Vkorc1l1 (Vitamin K epoxide reductase complex subunit 1-like protein 1) in Mus musculus [Q6TEK5]

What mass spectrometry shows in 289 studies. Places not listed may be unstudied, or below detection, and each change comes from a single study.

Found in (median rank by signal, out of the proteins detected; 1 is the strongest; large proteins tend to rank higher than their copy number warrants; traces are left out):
  primary neurons	rank 740 of 9200 (1 study)
  gonadal white adipocytes	rank 1000 of 7600 (1 study)
  hepatoma cells	rank 1600 of 8600 (1 study)
  alveolar macrophages	rank 1100 of 4000 (1 study)
  subcutaneous adipose tissue	rank 1600 of 8700 (1 study)
  cardiomyocytes	rank 1500 of 5500 (1 study)
  hippocampal neurons	rank 1800 of 7300 (2 studies, 840 to 2700)
  epididymal white adipose tissue	rank 1800 of 6700 (2 studies, 1400 to 2100)
  Hepa 1-6 cells	rank 1500 of 4500 (1 study)
  pancreas	rank 1900 of 7000 (3 studies, 1000 to 1900)
  gastric epithelial cells	rank 1500 of 4400 (1 study)
  visceral adipose tissue	rank 2100 of 8700 (1 study)
  Paneth cells (Mus musculus with Salmonella enterica)	rank 1600 of 4600 (1 study)
  cortical neurons	rank 1900 of 6500 (4 studies, 1500 to 4700)
  colon	rank 2200 of 8800 (3 studies, 2000 to 3500)
  gastrocnemius muscle	rank 1400 of 3800 (4 studies, 700 to 2000)
  pancreatic islets	rank 2100 of 7200 (4 studies, 1500 to 2400)
  Paneth cells	rank 1700 of 4600 (1 study)
  brain endothelial cells	rank 1900 of 5500 (3 studies, 1200 to 2200)
  round spermatids	rank 2000 of 6100 (2 studies, 2000 to 2100)
  IMG microglial cells	rank 2300 of 7700 (2 studies, 1700 to 3000)
  brown adipose tissue	rank 2000 of 5300 (6 studies, 1200 to 2800)
  peritoneal macrophages	rank 2300 of 6800 (1 study)
  adipose tissue	rank 2300 of 6500 (1 study)
  MIN6 cells	rank 2600 of 8300 (1 study)
  skeletal muscle	rank 1700 of 3500 (8 studies, middle half 1200 to 2100)
  colon epithelial cells	rank 2000 of 4700 (3 studies, 1800 to 3300)
  thoracic aorta	rank 2600 of 7900 (1 study)
  retina	rank 2000 of 4600 (8 studies, middle half 1800 to 2200)
  hematopoietic progenitor cells	rank 2500 of 6600 (1 study)
  superior mesenteric artery	rank 1500 of 2400 (1 study)
  tibialis anterior muscle	rank 1700 of 3000 (1 study)
  cultured microglia	rank 2600 of 7000 (1 study)
  BV-2 cells	rank 2800 of 8100 (1 study)
  hepatocytes	rank 2200 of 4900 (4 studies, 840 to 3000)
  cortex	rank 2500 of 6700 (1 study)
  sperm	rank 2100 of 4600 (2 studies, 1800 to 2500)
  prostate	rank 1800 of 3100 (2 studies, 1600 to 1900)
  bone marrow-derived macrophages	rank 2600 of 6300 (4 studies, 2000 to 4200)
  spleen	rank 2900 of 8200 (6 studies, 1600 to 4500)
  fibroblasts	rank 2900 of 7900 (1 study)
  jejunum	rank 2900 of 7600 (2 studies, 1700 to 4100)
  GT1-7 cells	rank 2200 of 4200 (1 study)
  proximal colon	rank 2600 of 5900 (1 study)
  liver	rank 2500 of 5700 (45 studies, middle half 2200 to 2800)
  forebrain excitatory neurons	rank 2300 of 4700 (1 study)
  calvarial osteoblasts	rank 2400 of 4800 (1 study)
  lymph node fibroblastic reticular cells	rank 1800 of 2800 (1 study)
  blood myeloid cells	rank 2700 of 6000 (1 study)
  hypothalamus	rank 2900 of 7100 (3 studies, 2700 to 4500)
  distal colon	rank 2700 of 6000 (1 study)
  corpus callosum	rank 2500 of 5100 (2 studies)
  lung	rank 3100 of 7900 (7 studies, 2000 to 4200)
  gastruloids	rank 2500 of 5000 (1 study)
  intestine	rank 3100 of 7800 (2 studies, 2500 to 3700)
  dorsal root ganglion	rank 3100 of 7900 (3 studies, 3100 to 3700)
  bEnd.3 cells	rank 2600 of 5300 (2 studies)
  soleus muscle	rank 2500 of 5100 (2 studies, 2400 to 2600)
  Pfa1 embryonic fibroblasts	rank 1900 of 2800 (1 study)
  subcutaneous white adipose tissue	rank 3000 of 6900 (2 studies, 2800 to 3200)
  tenocytes	rank 2900 of 6200 (1 study)
  lung neutrophils	rank 2200 of 3800 (1 study)
  testis	rank 3000 of 6600 (6 studies, 2300 to 5600)
  Th2 cells	rank 3100 of 7200 (1 study)
  brain	rank 2900 of 6300 (18 studies, middle half 2300 to 3900)
  macrophages	rank 2700 of 5500 (2 studies, 1600 to 3800)
  stomach	rank 3300 of 8000 (2 studies, 2800 to 3800)
  embryonic fibroblasts	rank 3000 of 6800 (14 studies, middle half 2300 to 3600)
  MH22a cells	rank 2900 of 6300 (1 study)
  splenic red pulp macrophages	rank 3000 of 6400 (1 study)
  spinal cord stem cell cultures	rank 3300 of 7700 (1 study)
  mixed forebrain culture	rank 2200 of 3300 (1 study)
  neural retina	rank 3100 of 6200 (2 studies, 2700 to 3500)
  skin fibroblasts	rank 2900 of 5400 (1 study)
  Neuro-2a cells	rank 3400 of 7200 (2 studies, 2200 to 4600)
  glomeruli	rank 3900 of 9700 (1 study)
  pancreatic cancer cells	rank 3400 of 7100 (1 study)
  osteoclasts	rank 2400 of 3500 (1 study)
  spermatogonia	rank 2800 of 4600 (1 study)
  hippocampus	rank 3300 of 6400 (8 studies, middle half 2800 to 3500)
  LM3 cells	rank 3200 of 5800 (1 study)
  head	rank 3200 of 5800 (1 study)
  embryonic cerebral cortex	rank 3300 of 6200 (2 studies, 3000 to 3600)
  microglia	rank 3400 of 6500 (6 studies, 1400 to 5200)
  marginal zone B cells	rank 3000 of 4900 (1 study)
  somites	rank 3700 of 7500 (1 study)
  splenic marginal zone B cells	rank 3000 of 4900 (1 study)
  ileum	rank 3300 of 6100 (1 study)
  activated B cells	rank 3800 of 7800 (2 studies, 3500 to 4000)
  lung fibroblasts	rank 3600 of 7100 (1 study)
  left ventricle	rank 3100 of 5100 (2 studies, 2300 to 3800)
  embryonic stem cells	rank 3300 of 5700 (13 studies, middle half 2500 to 3800)
  spleen B cells	rank 3400 of 5900 (2 studies, 3000 to 3700)
  thymus	rank 3900 of 7900 (2 studies, 2900 to 4900)
  prefrontal cortex	rank 3500 of 6300 (2 studies, 3300 to 3700)
  CD8+ T cells	rank 3800 of 7400 (4 studies, 2400 to 5000)
  spinal cord macrophages	rank 4100 of 8400 (1 study)
  kidney	rank 3700 of 6700 (7 studies, 2700 to 3800)
  embryo	rank 3300 of 5400 (2 studies, 3100 to 3400)
  ovary	rank 4000 of 7900 (1 study)
  anterior presomitic mesoderm	rank 3900 of 7500 (1 study)
  colon epithelium (Mus musculus with Citrobacter rodentium)	rank 3700 of 6300 (1 study)
  diaphragm	rank 3700 of 6100 (1 study)
  heart	rank 3400 of 5200 (8 studies, middle half 3200 to 3700)
  N9 microglia	rank 3800 of 6300 (1 study)
  γδT17 cells	rank 3800 of 6100 (1 study)
  pluripotent stem cells	rank 4100 of 7000 (1 study)
  mini-oocytes	rank 3800 of 6000 (1 study)
  cerebellum	rank 4200 of 7000 (2 studies, 4000 to 4400)
  small intestine	rank 4100 of 6900 (1 study)
  striatum	rank 4300 of 7200 (2 studies, 2900 to 5700)
  kidney tubules	rank 4100 of 6600 (1 study)
  posterior presomitic mesoderm	rank 4400 of 7400 (1 study)
  RAW264.7 cells	rank 3800 of 5500 (2 studies, 3300 to 4300)
  NIH-3T3 cells	rank 4200 of 6800 (2 studies, 4000 to 4400)
  lymph node T cells	rank 4300 of 7000 (1 study)
  cerebral cortex	rank 4100 of 6300 (3 studies, 2800 to 5300)
  NSC-34 cells	rank 4100 of 6300 (1 study)
  AML cells	rank 3900 of 5600 (1 study)
  B cells	rank 4300 of 6800 (2 studies, 3700 to 4900)
  immortalized bone marrow-derived macrophages	rank 4300 of 6300 (1 study)
  CD4+ T cells	rank 4600 of 7100 (4 studies, 3600 to 5000)
  T cells	rank 4500 of 6800 (2 studies, 4200 to 4800)
  intestinal epithelial cells	rank 4800 of 7300 (1 study)
  thalamus	rank 5200 of 8800 (1 study)
  cytotoxic T cells	rank 4600 of 6800 (2 studies, 4500 to 4700)
  sciatic nerve	rank 4700 of 7000 (3 studies, 2800 to 4800)
  liver sinusoidal endothelial cells	rank 4500 of 6500 (1 study)
  embryo head	rank 4900 of 7400 (1 study)
  ML-1 cells	rank 4700 of 7000 (1 study)
  C2C12 cells	rank 4800 of 7200 (1 study)
  spermatocytes	rank 4900 of 7000 (1 study)
  kidney glomerulus	rank 5500 of 8800 (1 study)
  podocytes	rank 5100 of 7400 (1 study)

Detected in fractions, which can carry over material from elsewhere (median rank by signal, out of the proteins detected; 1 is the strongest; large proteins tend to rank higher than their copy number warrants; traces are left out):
  mesothelial cells, membranes	rank 580 of 6000 (1 study)
  brain, extracellular vesicles	rank 680 of 3700 (1 study)
  bone marrow, membranes	rank 1100 of 8500 (1 study)
  small intestinal epithelial cells, membranes	rank 1000 of 6400 (1 study)
  gonadal white adipocytes, culture medium	rank 1800 of 6900 (1 study)
  cortical neuron soma, soma	rank 1700 of 5800 (1 study)

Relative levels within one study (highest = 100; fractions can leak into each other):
  cultured microglia 100, BV-2 cells 69, microglia 29
  fractions of neural stem cells: nucleus 100, whole 78, cytosol 15
  fractions of 4T1 cells: 2800 g pellet 100, blebbisomes 72, motile vesicles 55, large extracellular vesicles 25, down to small extracellular vesicles 3

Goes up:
  primary B cells from mouse lymph nodes; activated vs naive: 1.8x (n=3)
  primary CD4+ T cells from mice transduced with an empty vector; CD3/CD28 activation for 24 h vs non-stimulated, empty vector: 2x (n=4)
  primary CD4+ T cells from mice transduced with an empty vector; CD3/CD28 activation for 48 h vs non-stimulated, empty vector: 2.2x (n=4)
  neutrophils differentiated from mouse Hoxb8 cells for 4 days vs mouse Hoxb8 cell-derived progenitors, before differentiation; day 4 neutrophils vs day 0 progenitors, control cells: 1.9x (n=3)
  immortalized adult-derived mouse microglial (IMG) cells; Kdm5b knockout pool vs wild type, both with 50 mM ethanol for 24 h: 1.6x (n=3)
  inguinal white adipose tissue of adult male C57BL/6J mice; high-fat diet-induced obesity vs chow-fed control: 1.7x (n=5)
  cytoplasmic fraction of livers from 3-month-old C57BL/6 mice; hepatocyte-specific Atg7 knockout vs control: 2.7x
  cytoplasmic fraction of livers from 3-month-old C57BL/6 mice; hepatocyte Atg7 knockout with p62 S351A vs control: 2.4x
  cytoplasmic fraction of livers from 3-month-old C57BL/6 mice; hepatocyte Atg7 knockout with p62 T352A vs control: 1.8x
  mouse MBEC4 brain microvascular endothelial cells; low arginine vs normal arginine medium, both with GCN2iB: 1.5x (n=3)
  oocyte-like cells (mini-oocytes) induced in culture from mouse embryonic stem cells vs fully grown oocytes collected from ovaries of mice; 4F mini-oocytes (day 21) vs in vivo fully grown oocytes: 1.6x (n=3)
  oocyte-like cells (mini-oocytes) induced in culture from mouse embryonic stem cells vs fully grown oocytes collected from ovaries of mice; 8F mini-oocytes (day 21) vs in vivo fully grown oocytes: 2.7x (n=3)
  neocortex lysate of CD-1 mice; E15.5 vs E14: 2.7x (n=3)
  sorted male germ cells from mouse testis; zygotene vs leptotene spermatocytes: 2.6x (n=3)

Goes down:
  splenic follicular B cells from mice, sorted and activated in culture with anti-IgM and IL-4 for 24 h; Myc knockout vs control: 2.6x (n=3)
  B cells purified from lymph nodes of adult C57BL/6 mice; anti-CD40 + IL-4 (40 h) vs naive: 1.9x (n=3)
  B cells purified from lymph nodes of adult C57BL/6 mice; anti-IgM + anti-CD40 + IL-4 (40 h) vs naive: 1.6x (n=3)
  B cells purified from lymph nodes of adult C57BL/6 mice; anti-IgM + IL-4 (40 h) vs naive: 1.9x (n=3)
  brown adipose tissue of mice; Emc3 knockout vs floxed control: 2x (n=3)
  decellularized extracellular matrix of colon from mice; DSS colitis day 10 vs healthy: 3.4x (n=5)
  epiblast-like cells differentiated for 48 h from mouse J1 embryonic stem cells vs naive mouse J1 embryonic stem cells cultured in 2i/LIF; epiblast-like cells (48 h differentiation) vs naive embryonic stem cells, both wild type: 3.7x (n=3)
  gastrocnemius muscle of adult male mice; COX10 knockout vs wild type: 2.1x (n=3)
  mouse embryonic stem cell-derived gastruloids; 96 h vs 0 h: 2x (n=3)
  medium conditioned for 24 h by gonadal white adipose tissue adipocytes from high-fat-diet-fed mice; medium from Atg7 knockout adipocytes vs medium from wild type adipocytes, both on high-fat diet: 2.1x (n=4)
  heart tissue of mice; heterozygous Chchd10 mutant knock-in vs wild type: 1.4x (n=4)
  liver of mice; liver-specific Lonp1 knockout vs wild type: 2.1x (n=3)
  cytoplasmic fraction of livers from 3-month-old C57BL/6 mice; p62 T352A knock-in vs p62 wild type, both with hepatocyte Atg7 knockout: 1.5x
  distant normal liver tissue of mice with hepatocellular carcinoma; HCC recurrence vs no recurrence: 4.8x (n=7)
  mouse MH22a hepatoma cells; tirapazamine-resistant subline (kept in 5 µM tirapazamine) vs parental line: 1.5x (n=3)
  superior mesenteric artery of 14-week-old mice; smooth muscle-specific LRP1 knockout vs wild type: quantified only in wild type (n=4)
  testis of six-week-old male C57 mice; NHWD870 (4 mg/kg, 3 weeks) vs untreated: 1.3x (n=3)

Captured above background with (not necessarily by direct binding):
  streptavidin pull-downs of biotin-tetrazine clicked proteins from mouse DC2.4 dendritic cells; 10 µM sterculic acid vs vehicle, no LPS: 2x (n=3)
  streptavidin pull-downs of biotin-tetrazine clicked proteins from mouse DC2.4 dendritic cells; 10 µM sterculic acid vs vehicle, both after 100 ng/mL LPS for 24 h: 2x (n=3)
  streptavidin enrichments from pieces of mouse liver incubated with clickable probes; probe 3aa-labelled enrichment vs no-probe control: 3.1x (n=6)

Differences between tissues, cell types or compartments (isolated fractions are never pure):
  extracellular vesicles from mouse 4T1 breast cancer cells; MoVes vs small EVs: 18x higher (n=3)
  extracellular vesicles from mouse 4T1 breast cancer cells; MoVes vs large EVs: 1.8x higher (n=3)
  Mus musculus; dorsal spinal cord vs dorsal root ganglia: 1.9x lower (n=6)
  mouse neural stem cells; nucleus vs cytosol: 5.6x higher (n=4)